Title: Pals1-APEX2 proximity labelling versus no-peroxide control in dog MDCK-II kidney epithelial cells held in low calcium (1 to 182 of 547)

Pals1 is a scaffold of the Crumbs polarity complex at the border between the apical and lateral membranes of epithelial cells. Here dog MDCK-II kidney cells stably express Pals1 fused to the peroxidase APEX2 and EGFP. Given biotin-phenol and a brief pulse of hydrogen peroxide, APEX2 biotinylates proteins within about 20 nm, and these are captured on streptavidin beads. This comparison sets cells kept overnight in low calcium, which takes apart cell-cell junctions, against the same cells labelled without peroxide.

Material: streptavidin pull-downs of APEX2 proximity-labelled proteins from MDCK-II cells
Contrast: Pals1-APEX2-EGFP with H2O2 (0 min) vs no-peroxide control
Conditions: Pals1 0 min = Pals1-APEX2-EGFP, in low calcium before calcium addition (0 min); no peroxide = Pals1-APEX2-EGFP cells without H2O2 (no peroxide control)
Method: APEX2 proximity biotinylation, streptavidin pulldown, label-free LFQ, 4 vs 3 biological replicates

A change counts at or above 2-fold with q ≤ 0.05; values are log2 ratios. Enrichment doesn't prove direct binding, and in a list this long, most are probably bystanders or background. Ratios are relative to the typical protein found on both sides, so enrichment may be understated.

Of 1353 proteins compared, 547 were enriched.

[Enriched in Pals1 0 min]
Mitotic spindle positioning (MISP)  +8.3, 4/4 agree, q=5e-05
Uncharacterized protein (CAPRIN1)  +6.8, 4/4 agree, q=0.0003
Eukaryotic translation initiation factor 4B (EIF4B)  +6.6, 4/4 agree, q=1e-07
Ubiquitin associated protein 2 like (UBAP2L)  +6.6, 4/4 agree, q=6e-05
Protein PALS1 (PALS1)  +6.5, 4/4 agree, q=6e-05
Cortactin (CTTN)  +6.3, 4/4 agree, q=4e-05
Cysteine rich protein 2 (CRIP2)  +5.9, 4/4 agree, q=0.0001
APC-binding protein EB1 (EFCAB8)  +5.9, 4/4 agree, q=0.0001
LIM and SH3 domain protein 1 (LASP1)  +5.8, 4/4 agree, q=2e-06
Integrin beta (ITGB1)  +5.8, 4/4 agree, q=7e-05
PDZ and LIM domain 1 (PDLIM1)  +5.7, 4/4 agree, q=0.0002
Metavinculin (VCL)  +5.7, 4/4 agree, q=3e-05
Tight junction protein 2 (TJP2)  +5.6, 4/4 agree, q=9e-07
Drebrin like (DBNL)  +5.4, 4/4 agree, q=3e-05
Actinin alpha 1 (ACTN1)  +5.4, 4/4 agree, q=9e-06
Tight junction protein ZO-1 (TJP1)  +5.2, 4/4 agree, q=2e-06
Ankyrin 3 (ANK3)  +5.1, 4/4 agree, q=5e-06
Cold shock domain containing E1 (CSDE1)  +5.1, 4/4 agree, q=5e-05
Branched-chain-amino-acid aminotransferase (BCAT1)  +5.0, 4/4 agree, q=0.0001
Epidermal growth factor receptor pathway substrate 8 (EPS8)  +5.0, 4/4 agree, q=2e-06
RAB11B, member RAS oncogene family (RAB11B)  +4.9, 4/4 agree, q=0.0004
InaD-like protein (PATJ)  +4.9, 4/4 agree, q=0.0002
Fructose-bisphosphate aldolase (ALDOC)  +4.8, 4/4 agree, q=1e-05
Annexin (ANXA7)  +4.7, 4/4 agree, q=9e-07
Protein kinase C and casein kinase substrate in neurons 2 (PACSIN2)  +4.7, 4/4 agree, q=9e-07
Annexin (ANXA11)  +4.7, 4/4 agree, q=4e-05
Stress induced phosphoprotein 1 (STIP1)  +4.6, 4/4 agree, q=1e-06
Inosine-5-monophosphate dehydrogenase (IMPDH2)  +4.6, 4/4 agree, q=0.0002
BCAR1 scaffold protein, Cas family member (BCAR1)  +4.6, 4/4 agree, q=8e-06
Actinin alpha 4 (ACTN4)  +4.6, 4/4 agree, q=5e-05
CXADR Ig-like cell adhesion molecule (CXADR)  +4.6, 4/4 agree, q=0.0002
LIM domain containing preferred translocation partner in lipoma (LPP)  +4.6, 4/4 agree, q=0.002
Calpain inhibitor (CAST)  +4.5, 4/4 agree, q=1e-05
BAI1 associated protein 2 like 1 (BAIAP2L1)  +4.4, 4/4 agree, q=4e-05
Galectin-3 (LGALS3)  +4.4, 4/4 agree, q=7e-05
15S Mg(2+)-ATPase p97 subunit (VCP)  +4.4, 4/4 agree, q=8e-06
Catenin beta-1 (CTNNB1)  +4.4, 4/4 agree, q=9e-07
Adenine phosphoribosyltransferase (APRT)  +4.3, 4/4 agree, q=7e-05
SEC24 homolog B, COPII coat complex component (SEC24B)  +4.3, 4/4 agree, q=3e-05
Calponin (CNN3)  +4.3, 4/4 agree, q=5e-05
Synaptotagmin binding cytoplasmic RNA interacting protein (SYNCRIP)  +4.2, 4/4 agree, q=3e-05
Eukaryotic translation initiation factor 3 subunit L (EIF3L)  +4.1, 4/4 agree, q=9e-06
Piccolo presynaptic cytomatrix protein (PCLO)  +4.1, 4/4 agree, q=1e-05
Dihydropyrimidinase-related protein 2 (DPYSL2)  +4.1, 4/4 agree, q=0.0002
FERM domain-containing protein (EZR)  +4.0, 4/4 agree, q=1e-05
RAS related (RRAS)  +4.0, 4/4 agree, q=0.003
Glucosamine-6-phosphate isomerase (GNPDA1)  +4.0, 4/4 agree, q=0.0005
Ubiquitin thioesterase (OTUB1)  +3.9, 4/4 agree, q=0.0009
FMR1 autosomal homolog 1 (FXR1)  +3.8, 4/4 agree, q=0.0004
Cell division control protein 42 homolog (CDC42)  +3.8, 4/4 agree, q=5e-05
PDZ and LIM domain 5 (PDLIM5)  +3.8, 4/4 agree, q=2e-05
Ataxin 2 (ATXN2)  +3.7, 4/4 agree, q=0.0003
Uncharacterized protein (LOC100855730)  +3.7, 4/4 agree, q=9e-06
Ataxin 2 like (ATXN2L)  +3.7, 4/4 agree, q=0.0001
Clathrin light chain (CLTA)  +3.7, 4/4 agree, q=0.0003
Na(+)/H(+) exchange regulatory cofactor NHE-RF (SLC9A3R1)  +3.7, 4/4 agree, q=1e-05
Hepatocyte growth factor-regulated tyrosine kinase substrate (HGS)  +3.7, 4/4 agree, q=3e-06
Afadin, adherens junction formation factor (AFDN)  +3.6, 4/4 agree, q=1e-05
Peptidylprolyl isomerase (FKBP4)  +3.6, 4/4 agree, q=6e-06
Nucleosome assembly protein 1 like 1 (NAP1L1)  +3.6, 3/3 agree, q=4e-05
SEC31 homolog A, COPII coat complex component (SEC31A)  +3.6, 4/4 agree, q=2e-06
2-deoxy-D-ribose 5-phosphate aldolase (STRAP)  +3.5, 4/4 agree, q=3e-05
Transforming protein RhoA (RHOA)  +3.4, 4/4 agree, q=0.001
Chromosome 7 C1orf116 homolog (C7H1orf116)  +3.4, 4/4 agree, q=0.0003
Poly(A) binding protein cytoplasmic 1 (PABPC1)  +3.4, 4/4 agree, q=5e-05
Glutaredoxin 3 (GLRX3)  +3.4, 4/4 agree, q=0.003
Protein phosphatase 1 regulatory subunit 18 (PPP1R18)  +3.4, 4/4 agree, q=0.0001
Tankyrase 1 binding protein 1 (TNKS1BP1)  +3.3, 4/4 agree, q=0.0003
3-phosphoadenosine-5-phosphosulfate synthase (PAPSS2)  +3.3, 4/4 agree, q=0.001
Ubiquitin carboxyl-terminal hydrolase (USP14)  +3.3, 4/4 agree, q=0.0001
Cyclooxygenase-2 (PTGS2)  +3.3, 4/4 agree, q=0.007
Transient receptor potential cation channel subfamily A member 1 (TRPA1)  +3.2, 4/4 agree, q=2e-05
Tropomyosin 3 (TPM3)  +3.2, 4/4 agree, q=2e-05
Sorcin (SRI)  +3.2, 4/4 agree, q=6e-06
Integrin beta (ITGB4)  +3.2, 4/4 agree, q=8e-05
Ras-related protein Rab-7a (RAB7A)  +3.2, 4/4 agree, q=2e-05
Protein kinase cAMP-dependent type II regulatory subunit alpha (PRKAR2A)  +3.2, 4/4 agree, q=6e-05
Proline rich coiled-coil 2A (PRRC2A)  +3.2, 4/4 agree, q=0.0003
Periplakin (PPL)  +3.2, 4/4 agree, q=0.0001
RAB5B, member RAS oncogene family (RAB5B)  +3.2, 4/4 agree, q=3e-05
Transgelin (TAGLN2)  +3.2, 4/4 agree, q=2e-05
Selenium binding protein 1 (SELENBP1)  +3.2, 4/4 agree, q=7e-05
Inorganic diphosphatase (PPA1)  +3.2, 4/4 agree, q=0.0002
Tropomyosin 4 (TPM4)  +3.1, 4/4 agree, q=1e-05
CBS domain-containing protein (E2QXN9)  +3.1, 4/4 agree, q=0.0001
Proteasome activator subunit 2 (PSME2)  +3.1, 4/4 agree, q=6e-06
Prostaglandin F2 receptor inhibitor (PTGFRN)  +3.1, 4/4 agree, q=3e-05
Aldo_ket_red domain-containing protein (AKR1B1)  +3.1, 4/4 agree, q=0.004
LIM domain and actin binding 1 (LIMA1)  +3.0, 4/4 agree, q=2e-05
WD repeat domain 1 (WDR1)  +3.0, 4/4 agree, q=0.002
La ribonucleoprotein domain family member 1 (LARP1)  +3.0, 4/4 agree, q=4e-05

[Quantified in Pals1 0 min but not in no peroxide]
Podocalyxin (PODXL)  4/4 replicates
Signal transducer and activator of transcription (STAT5B)  4/4 replicates
Ribose-5-phosphate isomerase (RPIA)  4/4 replicates
Trafficking from ER to golgi regulator (TFG)  4/4 replicates
Reticulon (RTN3)  4/4 replicates
Serine/threonine-protein phosphatase (PPP2CA)  4/4 replicates
Syntaxin 7 (STX7)  4/4 replicates
Synaptosome associated protein 29 (SNAP29)  4/4 replicates
Eukaryotic translation initiation factor 4H (EIF4H)  4/4 replicates
WW domain binding protein 2 (WBP2)  4/4 replicates
Integrin beta (ITGB6)  4/4 replicates
14 kDa phosphohistidine phosphatase (PHPT1)  4/4 replicates
Ras-related protein Rab-25 (RAB25)  4/4 replicates
Ras-related protein Rap-2 (RAP2C)  4/4 replicates
Eukaryotic translation initiation factor 3 subunit J (EIF3J)  4/4 replicates
CD44 antigen (CD44)  4/4 replicates
Chromosome 5 open reading frame 34 (C5orf34)  4/4 replicates
TSC22 domain family member 1 (TSC22D1)  4/4 replicates
Ribonucleotide reductase regulatory subunit M2 (RRM2)  4/4 replicates
CDV3 homolog (CDV3)  4/4 replicates
G protein subunit alpha 14 (GNA14)  4/4 replicates
V-type proton ATPase subunit G (J9NZQ3)  4/4 replicates
V-type proton ATPase subunit a (ATP6V0A1)  4/4 replicates
Yes associated protein 1 (YAP1)  4/4 replicates
Cysteine and glycine rich protein 1 (CSRP1)  4/4 replicates
Dynactin subunit 2 (DCTN2)  4/4 replicates
Uncharacterized protein (CD302)  4/4 replicates
Toll interacting protein (TOLLIP)  4/4 replicates
Tumor susceptibility 101 (TSG101)  4/4 replicates
Anion exchange protein (SLC4A7)  4/4 replicates
Synaptosomal-associated protein (SNAP23)  4/4 replicates
26S proteasome non-ATPase regulatory subunit 5 (J9P2T7)  4/4 replicates
Coiled-coil domain containing 30 (CCDC30)  4/4 replicates
Uncharacterized protein (GGT1)  4/4 replicates
Tubulin folding cofactor B (TBCB)  4/4 replicates
Coronin (CORO1B)  4/4 replicates
Protocadherin 1 (PCDH1)  4/4 replicates
Signal transducing adaptor molecule (STAM)  4/4 replicates
Small integral membrane protein 1 (SMIM1)  4/4 replicates
Immunoglobulin binding protein 1 (IGBP1)  4/4 replicates
Autophagy related 3 (ATG3)  4/4 replicates
Trinucleotide repeat containing adaptor 6B (TNRC6B)  4/4 replicates
Programmed cell death 5 (PDCD5)  4/4 replicates
Cadherin-1 (CDH1)  4/4 replicates
Tyrosine-protein kinase receptor (IGF1R)  4/4 replicates
Metallothionein-1 (MT1)  4/4 replicates
Tyrosine-protein phosphatase non-receptor type (PTPN11)  4/4 replicates
BCL2 associated athanogene 3 (BAG3)  4/4 replicates
DNA-directed RNA polymerase subunit beta (POLR2B)  4/4 replicates
Paralemmin (PALM)  4/4 replicates
Transforming acidic coiled-coil containing protein 1 (TACC1)  4/4 replicates
WAS/WASL interacting protein family member 2 (WIPF2)  4/4 replicates
SEC24 homolog D, COPII coat complex component (SEC24D)  4/4 replicates
Ubiquitin associated protein 2 (UBAP2)  4/4 replicates
Lipolysis stimulated lipoprotein receptor (LSR)  4/4 replicates
Optineurin (OPTN)  4/4 replicates
Sequestosome 1 (SQSTM1)  4/4 replicates
Receptor protein-tyrosine kinase (EPHB2)  4/4 replicates
PDZ domain-containing protein (F6XLB5)  4/4 replicates
Osteoclast stimulating factor 1 (OSTF1)  4/4 replicates
Ras-related protein Rab-3 (RAB3D)  4/4 replicates
Acetyl-CoA acetyltransferase 2 (ACAT2)  4/4 replicates
Tropomyosin 1 (TPM1)  4/4 replicates
Uncharacterized protein (MYL12B)  4/4 replicates
Mannose-6-phosphate receptor, cation dependent (M6PR)  4/4 replicates
Tubulin-specific chaperone A (TBCA)  4/4 replicates
Nuclear factor NF-kappa-B p105 subunit (NFKB1)  4/4 replicates
Prefoldin subunit 3 (VBP1)  4/4 replicates
Clathrin light chain (CLTB)  4/4 replicates
Vesicle trafficking 1 (VTA1)  4/4 replicates
RAP2B, member of RAS oncogene family (RAP2B)  4/4 replicates
Fermitin family member 2 (FERMT2)  4/4 replicates
Formin-binding protein 1-like (FNBP1L)  4/4 replicates
Carboxylic ester hydrolase (BCHE)  4/4 replicates
Sorting nexin 27 (SNX27)  4/4 replicates
Glycylpeptide N-tetradecanoyltransferase (NMT1)  4/4 replicates
Phospholipase A2 (PLA2G4A)  4/4 replicates
Uncharacterized protein (A0A5F4BUH3)  4/4 replicates
Protein kinase cAMP-dependent type I regulatory subunit alpha (PRKAR1A)  4/4 replicates
Target of myb1 membrane trafficking protein (TOM1)  4/4 replicates
Ras-related protein Rab-14 (RAB14)  4/4 replicates
ArfGAP with FG repeats 1 (AGFG1)  4/4 replicates
SH3 domain containing GRB2 like, endophilin B2 (SH3GLB2)  4/4 replicates
Ephrin B1 (EFNB1)  4/4 replicates
SH3 domain containing GRB2 like 1, endophilin A2 (SH3GL1)  4/4 replicates
Syntaxin 12 (STX12)  4/4 replicates
Integrin subunit alpha V (ITGAV)  4/4 replicates
Signal transducer and activator of transcription (STAT5A)  4/4 replicates
Phytanoyl-CoA 2-hydroxylase interacting protein like (PHYHIPL)  4/4 replicates
Dihydropyrimidinase like 3 (DPYSL3)  4/4 replicates
Paxillin (PXN)  4/4 replicates

The bait Pals1 ranks among the most enriched proteins, alongside its partner PATJ, the tight-junction scaffolds ZO-1 and ZO-2, and adhesion and actin proteins such as integrin beta-1, vinculin, alpha-actinin and p130Cas. A no-peroxide control mainly removes proteins that stick to beads or are naturally biotinylated, without APEX2 labelling. The list therefore also includes abundant proteins biotinylated simply by being near APEX2, such as translation and RNA-granule factors like CAPRIN1, EIF4B and UBAP2L, and is not specific to Pals1.